**Zea mays LOC100285201 – Transaminase/ transferase, transferring nitrogenous groups [B6TMW7]**

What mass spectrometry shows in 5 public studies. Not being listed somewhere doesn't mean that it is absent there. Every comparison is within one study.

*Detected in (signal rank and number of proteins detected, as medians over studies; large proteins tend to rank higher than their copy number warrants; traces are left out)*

root; rank 370 of 1600 (4 studies, 250 to 940)
leaf; rank 840 of 1600 (2 studies, 720 to 960)

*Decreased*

leaves of popcorn maize seedlings of the osmotic-tolerant inbred line 1824-2; PEG osmotic stress vs control in tolerant line: 2.7× (n=3)
leaves of popcorn maize seedlings of the osmotic-sensitive inbred line 1877-3; PEG osmotic stress vs control in sensitive line: 3.1× (n=3)